## BUD4 Bud site selection protein 4, Saccharomyces cerevisiae [P47136]

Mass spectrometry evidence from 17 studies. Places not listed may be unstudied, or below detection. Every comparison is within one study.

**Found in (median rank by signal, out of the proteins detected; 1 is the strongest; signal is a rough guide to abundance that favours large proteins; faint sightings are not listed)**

* cultured cells [no. 2000 of 3900 (11 studies, middle half 1500 to 2100)]

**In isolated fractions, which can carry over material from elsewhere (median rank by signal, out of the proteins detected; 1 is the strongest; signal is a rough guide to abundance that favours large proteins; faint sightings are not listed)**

* cultured cells, crude membranes [no. 970 of 3500 (1 study)]

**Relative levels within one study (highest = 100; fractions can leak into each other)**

* fractions of cultured cells: crude membranes 100, carbonate-washed membranes 65, whole 61, ER membranes, Rtn1 immunoisolation 57

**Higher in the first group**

* 2 h recovery vs YPE growth, wild type, in Saccharomyces cerevisiae cells: 1.6× (n=3)

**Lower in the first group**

* 2 h glycerol at 37°C vs glucose, wild type, in Saccharomyces cerevisiae BY4741 cells: 1.7× (n=4)

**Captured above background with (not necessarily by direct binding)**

* eGFP-Atg8 pull-down (Ede1 AIM mutant) vs untagged control, in anti-GFP pull-downs from rapamycin-treated Saccharomyces cerevisiae cells: quantified only in Atg8 with Ede1 AIM mutant (n=4)
* eGFP-Atg8 pull-down vs untagged control, in anti-GFP pull-downs from rapamycin-treated Saccharomyces cerevisiae cells: 3.9× (n=4)

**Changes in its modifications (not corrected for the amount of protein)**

* S119 phosphorylation (P47136): rim15 deletion vs wild type, both treated with rapamycin for 1 h, in Saccharomyces cerevisiae cells grown in synthetic dextrose complete medium: 2.8× lower (n=3)
* S119 phosphorylation (P47136): PKA inhibitor vs untreated, in exponential growth, in Saccharomyces cerevisiae cells grown in SD medium: 2× lower (n=3)
* S119 phosphorylation (P47136): 8 days of starvation vs exponential growth, both untreated, in Saccharomyces cerevisiae cells grown in SD medium: quantified only in exponential untreated (n=3)
* S119 phosphorylation (P47136): nitrogen starvation vs exponential growth, wild type, in Saccharomyces cerevisiae wild-type cells grown in synthetic dextrose complete medium: 2.4× lower (n=6)
* S119 phosphorylation (P47136): starvation vs exponential growth, in Saccharomyces cerevisiae BY4741 cells: quantified only in Exponential (n=2)
* S149 phosphorylation (P47136): nocodazole mitotic arrest (90 min) vs early S-phase (30 min) after release from G1, in W303 Saccharomyces cerevisiae cells synchronized in G1 with alpha factor and released: 1.5× higher (n=3)
* S149 phosphorylation (P47136): nitrogen starvation vs exponential growth, wild type, in Saccharomyces cerevisiae wild-type cells grown in synthetic dextrose complete medium: 1.5× lower (n=6)
* S149 phosphorylation (P47136): starvation vs exponential growth, in Saccharomyces cerevisiae BY4741 cells: quantified only in Exponential (n=2)
* S214 phosphorylation (P47136): nitrogen starvation vs exponential growth, wild type, in Saccharomyces cerevisiae wild-type cells grown in synthetic dextrose complete medium: 1.7× lower (n=6)
* S232 phosphorylation (P47136): nitrogen starvation vs exponential growth, wild type, in Saccharomyces cerevisiae wild-type cells grown in synthetic dextrose complete medium: 2.2× lower (n=6)
* S284 phosphorylation (P47136): nitrogen starvation vs exponential growth, wild type, in Saccharomyces cerevisiae wild-type cells grown in synthetic dextrose complete medium: 2.1× lower (n=6)
* S387 phosphorylation (P47136): nitrogen starvation vs exponential growth, wild type, in Saccharomyces cerevisiae wild-type cells grown in synthetic dextrose complete medium: 2.5× lower (n=6)
* S417 phosphorylation (P47136): nitrogen starvation vs exponential growth, wild type, in Saccharomyces cerevisiae wild-type cells grown in synthetic dextrose complete medium: 2× lower (n=6)
* S425 phosphorylation (P47136): heat shock vs exponential growth, both untreated, in Saccharomyces cerevisiae cells grown in SD medium: quantified only in exponential untreated (n=3)
* S425 phosphorylation (P47136): nitrogen starvation vs exponential growth, wild type, in Saccharomyces cerevisiae wild-type cells grown in synthetic dextrose complete medium: 2.6× lower (n=6)
* S463 phosphorylation (P47136): nitrogen starvation vs exponential growth, wild type, in Saccharomyces cerevisiae wild-type cells grown in synthetic dextrose complete medium: 2.2× lower (n=6)
* S494 phosphorylation (P47136): nitrogen starvation vs exponential growth, wild type, in Saccharomyces cerevisiae wild-type cells grown in synthetic dextrose complete medium: 2.4× lower (n=6)
* S502 phosphorylation (P47136): rapamycin for 1 h vs untreated, in npr1 deletion cells, in Saccharomyces cerevisiae cells grown in synthetic dextrose complete medium: 1.6× higher (n=3)
* S502 phosphorylation (P47136): nitrogen starvation vs exponential growth, wild type, in Saccharomyces cerevisiae wild-type cells grown in synthetic dextrose complete medium: 2.2× higher (n=6)
* S538 phosphorylation (P47136): heat shock vs exponential growth, both untreated, in Saccharomyces cerevisiae cells grown in SD medium: 2.9× lower (n=3)
* S538 phosphorylation (P47136): starvation vs exponential growth, in Saccharomyces cerevisiae BY4741 cells: quantified only in Exponential (n=2)
* S545 phosphorylation (P47136): nitrogen starvation vs exponential growth, wild type, in Saccharomyces cerevisiae wild-type cells grown in synthetic dextrose complete medium: 1.7× lower (n=6)
* S545 phosphorylation (P47136): starvation vs exponential growth, in Saccharomyces cerevisiae BY4741 cells: 2.1× lower (n=2)
* S672 phosphorylation (P47136): nitrogen starvation vs exponential growth, wild type, in Saccharomyces cerevisiae wild-type cells grown in synthetic dextrose complete medium: 1.5× lower (n=6)
* S78 and/or S81 phosphorylation (P47136): starvation vs exponential growth, in Saccharomyces cerevisiae BY4741 cells: 9.9× lower (n=2)
* S805 phosphorylation (P47136): 8 days of starvation vs exponential growth, both untreated, in Saccharomyces cerevisiae cells grown in SD medium: 2.3× lower (n=3)
* S811 phosphorylation (P47136): 8 days of starvation vs exponential growth, both untreated, in Saccharomyces cerevisiae cells grown in SD medium: quantified only in exponential untreated (n=3)
* S91 phosphorylation (P47136): 8 days of starvation vs exponential growth, both untreated, in Saccharomyces cerevisiae cells grown in SD medium: quantified only in exponential untreated (n=3)
* S91 phosphorylation (P47136): starvation vs exponential growth, in Saccharomyces cerevisiae BY4741 cells: 19× lower (n=2)
* S96 phosphorylation (P47136): rim15 deletion vs wild type, both treated with rapamycin for 1 h, in Saccharomyces cerevisiae cells grown in synthetic dextrose complete medium: 3.1× lower (n=3)
* S96 phosphorylation (P47136): 8 days of starvation vs exponential growth, both untreated, in Saccharomyces cerevisiae cells grown in SD medium: quantified only in exponential untreated (n=3)
* S96 phosphorylation (P47136): nitrogen starvation vs exponential growth, wild type, in Saccharomyces cerevisiae wild-type cells grown in synthetic dextrose complete medium: 2.2× lower (n=6)
* S96 phosphorylation (P47136): starvation vs exponential growth, in Saccharomyces cerevisiae BY4741 cells: quantified only in Exponential (n=2)
* S987 phosphorylation (P47136): rim15 deletion vs wild type, both treated with rapamycin for 1 h, in Saccharomyces cerevisiae cells grown in synthetic dextrose complete medium: 5.2× lower (n=3)
* S996 phosphorylation (P47136): starvation vs exponential growth, in Saccharomyces cerevisiae BY4741 cells: 9.7× lower (n=2)
* S997 phosphorylation (P47136): starvation vs exponential growth, in Saccharomyces cerevisiae BY4741 cells: quantified only in Exponential (n=2)
* T1029 phosphorylation (P47136): nitrogen starvation vs exponential growth, wild type, in Saccharomyces cerevisiae wild-type cells grown in synthetic dextrose complete medium: 2× lower (n=6)
* T22 phosphorylation (P47136): nitrogen starvation vs exponential growth, wild type, in Saccharomyces cerevisiae wild-type cells grown in synthetic dextrose complete medium: 2.9× lower (n=6)
* T466 phosphorylation (P47136): nitrogen starvation vs exponential growth, wild type, in Saccharomyces cerevisiae wild-type cells grown in synthetic dextrose complete medium: 2.3× lower (n=6)
* T49 phosphorylation (P47136): nitrogen starvation vs exponential growth, wild type, in Saccharomyces cerevisiae wild-type cells grown in synthetic dextrose complete medium: 2.3× lower (n=6)
* T7 phosphorylation (P47136): nitrogen starvation vs exponential growth, wild type, in Saccharomyces cerevisiae wild-type cells grown in synthetic dextrose complete medium: 2.8× lower (n=6)
* T722 phosphorylation (P47136): starvation vs exponential growth, in Saccharomyces cerevisiae BY4741 cells: 7.1× lower (n=2)
* T816 phosphorylation (P47136): nitrogen starvation vs exponential growth, wild type, in Saccharomyces cerevisiae wild-type cells grown in synthetic dextrose complete medium: 1.5× lower (n=6)
* T902 phosphorylation (P47136): nitrogen starvation vs exponential growth, wild type, in Saccharomyces cerevisiae wild-type cells grown in synthetic dextrose complete medium: 1.6× lower (n=6)
* T930 phosphorylation (P47136): nitrogen starvation vs exponential growth, wild type, in Saccharomyces cerevisiae wild-type cells grown in synthetic dextrose complete medium: 2× lower (n=6)